ZMO1033, Cyclopropane-fatty-acyl-phospholipid synthase in Zymomonas mobilis

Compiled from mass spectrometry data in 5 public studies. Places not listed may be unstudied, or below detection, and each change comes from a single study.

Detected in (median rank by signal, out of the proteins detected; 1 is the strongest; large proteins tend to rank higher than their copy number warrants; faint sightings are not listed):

* cultured cells  #630 of 1500 (5 studies, 610 to 710)

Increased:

* cellobiose-adapted growth vs glucose growth, in cell pellets of Zymomonas mobilis ZM4 expressing Caulobacter crescentus glycosyl hydrolase GH3: 6.8-fold (n=3)
* sucrose-adapted growth vs glucose growth, in cell pellets of Zymomonas mobilis ZM4 expressing Caulobacter crescentus glycosyl hydrolase GH3: 3-fold (n=3)
* cellobiose-adapted growth vs glucose growth, in extracellular fraction (culture supernatant) of Zymomonas mobilis ZM4 expressing Caulobacter crescentus glycosyl hydrolase GH3: 6-fold (n=3)
* sucrose-adapted growth vs glucose growth, in extracellular fraction (culture supernatant) of Zymomonas mobilis ZM4 expressing Caulobacter crescentus glycosyl hydrolase GH3: 2-fold (n=3)
* 6 h vs first sample during ammonium-limited shift to N2 fixation, in anaerobic minimal-medium cultures of Zymomonas mobilis ZM4 grown on glucose: 1.5-fold (n=3)
* 0.3 M ethanol vs untreated minimal medium, in Zymomonas mobilis ZM4 cultures grown anaerobically: 1.5-fold (n=3)
* 0.6 M ethanol vs untreated minimal medium, in Zymomonas mobilis ZM4 cultures grown anaerobically: 2.2-fold (n=3)
* 0.8 M ethanol vs untreated minimal medium, in Zymomonas mobilis ZM4 cultures grown anaerobically: 2.6-fold (n=3)
* 0.1 M isobutanol vs untreated minimal medium, in Zymomonas mobilis ZM4 cultures grown anaerobically: 1.9-fold (n=4)
* 0.15 M isobutanol vs untreated minimal medium, in Zymomonas mobilis ZM4 cultures grown anaerobically: 3.3-fold (n=4)